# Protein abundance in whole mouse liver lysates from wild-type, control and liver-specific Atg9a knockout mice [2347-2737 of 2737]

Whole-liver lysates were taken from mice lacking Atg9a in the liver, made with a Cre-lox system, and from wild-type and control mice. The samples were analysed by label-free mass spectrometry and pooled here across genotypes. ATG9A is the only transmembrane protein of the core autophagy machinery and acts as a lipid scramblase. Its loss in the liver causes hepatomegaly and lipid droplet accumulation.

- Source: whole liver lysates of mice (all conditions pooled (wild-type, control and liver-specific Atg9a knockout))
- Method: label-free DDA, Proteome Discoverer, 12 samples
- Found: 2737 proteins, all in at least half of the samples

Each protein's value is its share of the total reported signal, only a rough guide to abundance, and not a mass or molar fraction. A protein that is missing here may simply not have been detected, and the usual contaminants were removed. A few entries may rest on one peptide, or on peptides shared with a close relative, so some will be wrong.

- Nme3 — 2.6 ppm, found in 11 of 12
- Asrgl1 — 2.6 ppm
- Add1 — 2.6 ppm
- Mib1 — 2.6 ppm
- Mien1 — 2.6 ppm, found in 11 of 12
- Phpt1 — 2.6 ppm
- Snf8 — 2.6 ppm
- Usp19 — 2.6 ppm
- Sod3 — 2.6 ppm, found in 10 of 12
- Serpinh1 — 2.6 ppm
- Pars2 — 2.6 ppm
- Mrps28 — 2.6 ppm, found in 7 of 12
- Tap2 — 2.6 ppm, found in 11 of 12
- Timm23 — 2.6 ppm, found in 9 of 12
- Elob — 2.6 ppm
- Bcas3 — 2.5 ppm, found in 11 of 12
- Cda — 2.5 ppm
- Yif1a — 2.5 ppm
- Optn — 2.5 ppm, found in 11 of 12
- Nptn — 2.5 ppm, found in 11 of 12
- Prcp — 2.5 ppm, found in 10 of 12
- Rbx1 — 2.5 ppm, found in 10 of 12
- Osgep — 2.5 ppm, found in 11 of 12
- Ppp2r5e — 2.5 ppm
- Pabpn1 — 2.4 ppm, found in 11 of 12
- Pik3r4 — 2.4 ppm
- Naa25 — 2.4 ppm
- Ldhb — 2.4 ppm, found in 11 of 12
- Sart3 — 2.4 ppm
- Abcd2 — 2.4 ppm, found in 6 of 12
- Zbp1 — 2.4 ppm, found in 11 of 12
- Rfk — 2.4 ppm, found in 11 of 12
- Rufy3 — 2.4 ppm, found in 9 of 12
- Atg5 — 2.4 ppm
- Mon2 — 2.4 ppm
- Akt1 — 2.4 ppm
- Top2b — 2.4 ppm
- Vmp1 — 2.4 ppm
- Grb7 — 2.4 ppm
- C9 — 2.4 ppm
- Ppp1r21 — 2.4 ppm
- Ecsit — 2.4 ppm
- Enoph1 — 2.4 ppm, found in 11 of 12
- Tom1 — 2.4 ppm
- Dcakd — 2.4 ppm, found in 11 of 12
- Ptbp3 — 2.3 ppm
- Mrpl58 — 2.3 ppm
- B4galt1 — 2.3 ppm
- Rptor — 2.3 ppm
- Slc47a1 — 2.3 ppm, found in 10 of 12
- Mrpl49 — 2.3 ppm, found in 11 of 12
- Atp6v1g1 — 2.3 ppm, found in 9 of 12
- Dhx29 — 2.3 ppm
- Cfd — 2.3 ppm, found in 6 of 12
- Krtcap2 — 2.3 ppm
- Fxn — 2.3 ppm, found in 6 of 12
- Parp12 — 2.3 ppm
- Mrps15 — 2.3 ppm
- Vti1b — 2.3 ppm, found in 9 of 12
- Brcc3 — 2.3 ppm
- Cideb — 2.3 ppm
- A1bg — 2.3 ppm, found in 11 of 12
- P01631 Ig kappa chain V-II region 26-10 — 2.3 ppm, found in 11 of 12
- Prmt1 — 2.3 ppm, found in 10 of 12
- Thrap3 — 2.3 ppm
- Ndufaf2 — 2.3 ppm, found in 10 of 12
- Vamp3 — 2.2 ppm
- Kpna1 — 2.2 ppm
- Aifm2 — 2.2 ppm
- Chkb — 2.2 ppm, found in 11 of 12
- Cdc123 — 2.2 ppm, found in 9 of 12
- Ddx42 — 2.2 ppm
- Pde2a — 2.2 ppm
- Cert1 — 2.2 ppm
- Rab32 — 2.2 ppm, found in 7 of 12
- Zc3h18 — 2.2 ppm, found in 11 of 12
- Hspa13 — 2.2 ppm
- Abca8b — 2.2 ppm, found in 9 of 12
- Plbd2 — 2.1 ppm
- Gypa — 2.1 ppm, found in 9 of 12
- Cdipt — 2.1 ppm
- Tbcd — 2.1 ppm, found in 11 of 12
- Hspbp1 — 2.1 ppm
- Yme1l1 — 2.1 ppm, found in 9 of 12
- Galnt2 — 2.1 ppm, found in 9 of 12
- Arhgef12 — 2.1 ppm, found in 10 of 12
- Man1a2 — 2.1 ppm, found in 10 of 12
- Abhd6 — 2.1 ppm
- Scyl3 — 2.1 ppm
- Chp1 — 2.1 ppm
- Nhlrc3 — 2.1 ppm, found in 8 of 12
- Pigs — 2 ppm
- Mmab — 2 ppm
- H1-2 — 2 ppm, found in 7 of 12
- Arih2 — 2 ppm, found in 9 of 12
- Elmo3 — 2 ppm
- Tnks1bp1 — 2 ppm, found in 11 of 12
- Mrpl45 — 2 ppm
- Pygb — 2 ppm, found in 11 of 12
- Dctn4 — 2 ppm
- Mrps18b — 2 ppm, found in 11 of 12
- Ifitm3 — 2 ppm
- Appl1 — 2 ppm, found in 10 of 12
- Sf3a3 — 2 ppm
- Macf1 — 2 ppm
- Zng1 — 1.9 ppm
- Nucb2 — 1.9 ppm, found in 11 of 12
- Col18a1 — 1.9 ppm
- Sdr39u1 — 1.9 ppm
- Srd5a1 — 1.9 ppm
- Cpn1 — 1.9 ppm, found in 9 of 12
- Yipf5 — 1.9 ppm
- Slc17a2 — 1.9 ppm, found in 10 of 12
- Ikbkb — 1.9 ppm
- Kank2 — 1.9 ppm
- Gna14 — 1.9 ppm
- Nt5dc1 — 1.9 ppm, found in 11 of 12
- Abcg8 — 1.9 ppm, found in 9 of 12
- Ube2z — 1.9 ppm, found in 11 of 12
- Nudt9 — 1.9 ppm, found in 7 of 12
- Cnp — 1.9 ppm, found in 10 of 12
- Fdft1 — 1.9 ppm, found in 8 of 12
- Xrn2 — 1.9 ppm
- Tns2 — 1.9 ppm
- Fkbp5 — 1.9 ppm, found in 11 of 12
- Golga3 — 1.9 ppm, found in 11 of 12
- Lifr — 1.9 ppm
- Dcun1d1 — 1.8 ppm
- Washc2 — 1.8 ppm
- Stk26 — 1.8 ppm, found in 9 of 12
- Tpm4 — 1.8 ppm, found in 9 of 12
- Nudt4 — 1.8 ppm, found in 11 of 12
- Pex11b — 1.8 ppm, found in 8 of 12
- Retreg2 — 1.8 ppm, found in 11 of 12
- Scamp1 — 1.8 ppm, found in 11 of 12
- Srgap2 — 1.8 ppm
- Bid — 1.8 ppm, found in 11 of 12
- Gbp3 — 1.8 ppm, found in 9 of 12
- Tsn — 1.8 ppm, found in 9 of 12
- Pi4ka — 1.7 ppm
- Snrnp200 — 1.7 ppm
- Gpat4 — 1.7 ppm
- Ugt1a2 — 1.7 ppm, found in 9 of 12
- Vps51 — 1.7 ppm, found in 11 of 12
- Cdo1 — 1.7 ppm, found in 7 of 12
- Pls1 — 1.7 ppm, found in 8 of 12
- Exoc2 — 1.7 ppm
- Tbc1d15 — 1.7 ppm, found in 8 of 12
- Hdac6 — 1.7 ppm, found in 10 of 12
- Ctif — 1.7 ppm, found in 8 of 12
- Snrpf — 1.7 ppm
- Cwf19l1 — 1.7 ppm, found in 11 of 12
- Igf2r — 1.7 ppm, found in 9 of 12
- Vps52 — 1.7 ppm, found in 11 of 12
- Hnrnpa1 — 1.7 ppm
- Hars2 — 1.7 ppm, found in 10 of 12
- Top1 — 1.7 ppm
- Ube2d3 — 1.7 ppm
- Fhit — 1.6 ppm
- Yipf3 — 1.6 ppm, found in 9 of 12
- Ptpn1 — 1.6 ppm
- Fads6 — 1.6 ppm, found in 9 of 12
- Stxbp2 — 1.6 ppm, found in 9 of 12
- Denr — 1.6 ppm
- Adprs — 1.6 ppm
- Atg4b — 1.6 ppm, found in 10 of 12
- Lrrc40 — 1.6 ppm
- Atg16l1 — 1.6 ppm, found in 10 of 12
- Cldn3 — 1.6 ppm, found in 11 of 12
- Lsr — 1.6 ppm
- Pin4 — 1.6 ppm
- Mrps14 — 1.6 ppm, found in 6 of 12
- Clptm1l — 1.6 ppm, found in 10 of 12
- Myo18a — 1.6 ppm, found in 10 of 12
- Rdh14 — 1.6 ppm
- Ppme1 — 1.6 ppm, found in 8 of 12
- Ddah2 — 1.5 ppm, found in 10 of 12
- Mtrex — 1.5 ppm
- Cox7a2l — 1.5 ppm, found in 11 of 12
- Eif2b1 — 1.5 ppm
- Gna13 — 1.5 ppm, found in 8 of 12
- Mcu — 1.5 ppm, found in 9 of 12
- Dsg2 — 1.5 ppm, found in 11 of 12
- Eftud2 — 1.5 ppm, found in 11 of 12
- Gnb1 — 1.5 ppm, found in 9 of 12
- Ndufaf7 — 1.5 ppm, found in 11 of 12
- Ctnnbl1 — 1.5 ppm, found in 11 of 12
- Slc16a10 — 1.5 ppm
- Mrps7 — 1.5 ppm
- Pank4 — 1.5 ppm
- Slc25a45 — 1.5 ppm, found in 11 of 12
- Hpcal1 — 1.5 ppm, found in 10 of 12
- Wdr77 — 1.5 ppm, found in 8 of 12
- Epb41l2 — 1.5 ppm, found in 11 of 12
- Lsm12 — 1.5 ppm, found in 9 of 12
- Ccdc93 — 1.5 ppm, found in 7 of 12
- Rab5b — 1.5 ppm, found in 11 of 12
- Nt5c3a — 1.5 ppm, found in 11 of 12
- Elp3 — 1.4 ppm
- Atp2b1 — 1.4 ppm, found in 8 of 12
- Serhl — 1.4 ppm, found in 11 of 12
- Slc35a3 — 1.4 ppm, found in 11 of 12
- Hsd17b7 — 1.4 ppm, found in 7 of 12
- Stra6l — 1.4 ppm, found in 11 of 12
- Usp7 — 1.4 ppm
- Myo3b — 1.4 ppm
- Timmdc1 — 1.4 ppm, found in 10 of 12
- B4galnt1 — 1.4 ppm, found in 10 of 12
- Prkab1 — 1.4 ppm
- Mesd — 1.4 ppm, found in 11 of 12
- Uba2 — 1.4 ppm
- Arfgap1 — 1.4 ppm, found in 7 of 12
- Commd9 — 1.4 ppm, found in 8 of 12
- Wdr26 — 1.3 ppm, found in 7 of 12
- Cops8 — 1.3 ppm, found in 8 of 12
- Odr4 — 1.3 ppm, found in 11 of 12
- Map2k4 — 1.3 ppm
- Dop1b — 1.3 ppm, found in 11 of 12
- Gga1 — 1.3 ppm, found in 7 of 12
- Enpp4 — 1.3 ppm
- Lcat — 1.3 ppm, found in 9 of 12
- Rab3gap2 — 1.3 ppm
- Trmt10c — 1.3 ppm, found in 7 of 12
- Pla2g12b — 1.3 ppm, found in 10 of 12
- Trappc11 — 1.3 ppm, found in 10 of 12
- Exosc7 — 1.3 ppm
- Rab5a — 1.3 ppm, found in 10 of 12
- Rnf123 — 1.3 ppm, found in 10 of 12
- Bri3bp — 1.3 ppm, found in 9 of 12
- Sh3gl2 — 1.3 ppm, found in 9 of 12
- Agfg2 — 1.3 ppm
- Actr10 — 1.2 ppm, found in 11 of 12
- Phykpl — 1.2 ppm, found in 8 of 12
- Smu1 — 1.2 ppm
- Msr1 — 1.2 ppm, found in 10 of 12
- Fam210a — 1.2 ppm
- Gapvd1 — 1.2 ppm, found in 11 of 12
- Tjp2 — 1.2 ppm, found in 10 of 12
- Necap1 — 1.2 ppm, found in 11 of 12
- Tmem86b — 1.2 ppm, found in 10 of 12
- Tbc1d24 — 1.2 ppm, found in 10 of 12
- Dhx36 — 1.2 ppm, found in 11 of 12
- Lamtor1 — 1.2 ppm, found in 11 of 12
- Lnpep — 1.2 ppm
- Lrp12 — 1.2 ppm, found in 6 of 12
- Pea15 — 1.2 ppm, found in 6 of 12
- Skic8 — 1.2 ppm, found in 8 of 12
- Oxnad1 — 1.2 ppm
- Xpo5 — 1.2 ppm, found in 9 of 12
- Tmod3 — 1.2 ppm, found in 8 of 12
- Tmem167a — 1.2 ppm, found in 11 of 12
- Birc6 — 1.2 ppm, found in 7 of 12
- Gcc2 — 1.2 ppm, found in 10 of 12
- Ttc7a — 1.2 ppm, found in 11 of 12
- Rai14 — 1.1 ppm, found in 10 of 12
- Ears2 — 1.1 ppm, found in 8 of 12
- Kcmf1 — 1.1 ppm, found in 10 of 12
- Arhgap35 — 1.1 ppm, found in 11 of 12
- Pi4k2a — 1.1 ppm, found in 11 of 12
- Slc25a23 — 1.1 ppm, found in 8 of 12
- Lnpk — 1.1 ppm
- Spg7 — 1.1 ppm
- Rcc2 — 1.1 ppm
- Micos13 — 1.1 ppm, found in 8 of 12
- Yap1 — 1.1 ppm, found in 11 of 12
- Zfpl1 — 1.1 ppm, found in 8 of 12
- Dhx32 — 1.1 ppm, found in 9 of 12
- Arrb1 — 1.1 ppm
- Pip4k2c — 1.1 ppm, found in 9 of 12
- Crk — 1.1 ppm, found in 11 of 12
- Ppp4r1 — 1.1 ppm, found in 11 of 12
- Sult1e1 — 1.1 ppm, found in 9 of 12
- Ppp1cc — 1.1 ppm
- Mon1a — 1.1 ppm, found in 8 of 12
- Rilp — 1.1 ppm
- Pcmt1 — 1 ppm, found in 11 of 12
- Gosr2 — 1 ppm, found in 10 of 12
- Mrpl27 — 1 ppm, found in 7 of 12
- Selenoi — 1 ppm, found in 6 of 12
- Serpina3n — 1 ppm, found in 7 of 12
- Vkorc1 — 1 ppm, found in 10 of 12
- Meak7 — 1 ppm, found in 10 of 12
- Shc1 — 1 ppm, found in 10 of 12
- Mtfp1 — 1 ppm, found in 9 of 12
- Agap3 — 0.99 ppm, found in 11 of 12
- Alg11 — 0.99 ppm, found in 9 of 12
- Coa3 — 0.97 ppm, found in 7 of 12
- Fndc3a — 0.97 ppm, found in 6 of 12
- Arfgef1 — 0.97 ppm, found in 9 of 12
- Stbd1 — 0.96 ppm, found in 7 of 12
- Bin1 — 0.96 ppm, found in 7 of 12
- Gabpa — 0.95 ppm, found in 7 of 12
- Mrps21 — 0.95 ppm, found in 8 of 12
- Naa35 — 0.94 ppm, found in 9 of 12
- Tmpo — 0.93 ppm, found in 7 of 12
- Igbp1 — 0.93 ppm, found in 8 of 12
- Rint1 — 0.92 ppm, found in 7 of 12
- Lias — 0.92 ppm, found in 10 of 12
- Efr3a — 0.9 ppm
- Tprkb — 0.9 ppm, found in 11 of 12
- Slc44a1 — 0.9 ppm, found in 9 of 12
- Mrpl14 — 0.9 ppm, found in 9 of 12
- Rusf1 — 0.9 ppm, found in 7 of 12
- Srp14 — 0.9 ppm, found in 7 of 12
- Mlkl — 0.89 ppm, found in 7 of 12
- Smarce1 — 0.89 ppm, found in 8 of 12
- Proc — 0.87 ppm, found in 11 of 12
- Ap1s1 — 0.87 ppm, found in 6 of 12
- Exoc4 — 0.85 ppm
- Hook1 — 0.85 ppm, found in 8 of 12
- Ltn1 — 0.84 ppm
- Mtus1 — 0.83 ppm, found in 11 of 12
- Rnf14 — 0.82 ppm
- Heatr5a — 0.82 ppm, found in 10 of 12
- Cars2 — 0.81 ppm
- Parp3 — 0.81 ppm, found in 11 of 12
- Magohb — 0.79 ppm, found in 11 of 12
- Ubp1 — 0.79 ppm, found in 7 of 12
- Ktn1 — 0.79 ppm, found in 7 of 12
- P2rx4 — 0.79 ppm, found in 10 of 12
- Ints3 — 0.77 ppm, found in 9 of 12
- Sfn — 0.77 ppm, found in 8 of 12
- Pdk1 — 0.76 ppm, found in 6 of 12
- Tars3 — 0.75 ppm, found in 6 of 12
- Smyd5 — 0.75 ppm, found in 11 of 12
- Aars2 — 0.74 ppm
- Fbln1 — 0.73 ppm, found in 9 of 12
- Snrpa1 — 0.73 ppm, found in 8 of 12
- Otud6b — 0.72 ppm, found in 7 of 12
- Dym — 0.72 ppm, found in 8 of 12
- Ascc2 — 0.72 ppm, found in 11 of 12
- Tefm — 0.71 ppm, found in 9 of 12
- Tpd52 — 0.71 ppm, found in 7 of 12
- Bckdk — 0.71 ppm
- Vps37b — 0.7 ppm, found in 6 of 12
- Vav2 — 0.7 ppm, found in 7 of 12
- Wdr81 — 0.7 ppm
- Tpm1 — 0.7 ppm, found in 8 of 12
- Mrpl2 — 0.69 ppm, found in 6 of 12
- Cnot9 — 0.68 ppm, found in 11 of 12
- Osbpl8 — 0.67 ppm, found in 11 of 12
- Tspan31 — 0.67 ppm, found in 8 of 12
- Plod3 — 0.67 ppm, found in 7 of 12
- Saysd1 — 0.66 ppm, found in 7 of 12
- Flot2 — 0.66 ppm, found in 6 of 12
- Tsnax — 0.65 ppm, found in 11 of 12
- Ddx46 — 0.62 ppm, found in 9 of 12
- Mtm1 — 0.62 ppm, found in 6 of 12
- Marf1 — 0.61 ppm, found in 10 of 12
- Timm21 — 0.61 ppm, found in 6 of 12
- Uqcc1 — 0.61 ppm, found in 9 of 12
- Cybb — 0.6 ppm, found in 6 of 12
- Cd81 — 0.59 ppm, found in 7 of 12
- Eppk1 — 0.59 ppm, found in 7 of 12
- Ifih1 — 0.59 ppm, found in 10 of 12
- Hax1 — 0.57 ppm, found in 11 of 12
- Pip4k2a — 0.57 ppm, found in 7 of 12
- Exoc1 — 0.56 ppm, found in 6 of 12
- Cryzl1 — 0.55 ppm, found in 7 of 12
- Chm — 0.54 ppm, found in 6 of 12
- Fto — 0.53 ppm, found in 7 of 12
- Oxr1 — 0.52 ppm, found in 6 of 12
- Orm2 — 0.52 ppm, found in 7 of 12
- Mindy3 — 0.52 ppm, found in 7 of 12
- Clec2d — 0.52 ppm, found in 6 of 12
- Ormdl2 — 0.51 ppm
- Mrrf — 0.49 ppm, found in 6 of 12
- Hnrnpul2 — 0.49 ppm, found in 7 of 12
- Ireb2 — 0.49 ppm, found in 8 of 12
- Apcs — 0.47 ppm, found in 6 of 12
- Trappc6b — 0.47 ppm, found in 8 of 12
- Trmu — 0.47 ppm, found in 6 of 12
- Plcg1 — 0.47 ppm, found in 6 of 12
- Rabgef1 — 0.46 ppm, found in 7 of 12
- Ipo8 — 0.43 ppm, found in 10 of 12
- Atp5mc2 — 0.41 ppm, found in 7 of 12
- Stx17 — 0.41 ppm, found in 8 of 12
- S100a4 — 0.4 ppm, found in 9 of 12
- Adipor2 — 0.39 ppm, found in 7 of 12
- Camk2d — 0.39 ppm, found in 7 of 12
- Klhl22 — 0.39 ppm, found in 8 of 12
- Tgfbi — 0.38 ppm, found in 6 of 12
- Alkbh3 — 0.36 ppm, found in 6 of 12
- Smndc1 — 0.35 ppm, found in 6 of 12
- Nat10 — 0.34 ppm, found in 7 of 12
- Kif13a — 0.34 ppm, found in 8 of 12
- Prorp — 0.31 ppm, found in 8 of 12
- Kpna6 — 0.31 ppm, found in 8 of 12
- Cnot11 — 0.29 ppm, found in 9 of 12
- Cygb — 0.26 ppm, found in 8 of 12
- Dop1a — 0.2 ppm, found in 6 of 12